# Homo sapiens Acrosin-binding protein (ACRBP) [Q8NEB7]

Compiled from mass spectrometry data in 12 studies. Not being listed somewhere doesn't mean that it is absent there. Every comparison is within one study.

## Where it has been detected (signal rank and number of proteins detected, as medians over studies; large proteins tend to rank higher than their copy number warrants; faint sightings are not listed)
• sperm [#74 of 2600 (9 studies, middle half 52 to 99)]
• semen [#160 of 1300 (2 studies, 120 to 210)]
• testis [#770 of 3900 (2 studies, 760 to 790)]

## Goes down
• hypospermatogenesis vs obstructive azoospermia with normal spermatogenesis, in formalin-fixed paraffin-embedded testis biopsies from men with azoospermia: 1.7× (n=9)
• Sertoli cell only syndrome vs obstructive azoospermia with normal spermatogenesis, in formalin-fixed paraffin-embedded testis biopsies from men with azoospermia: 1.9× (n=9)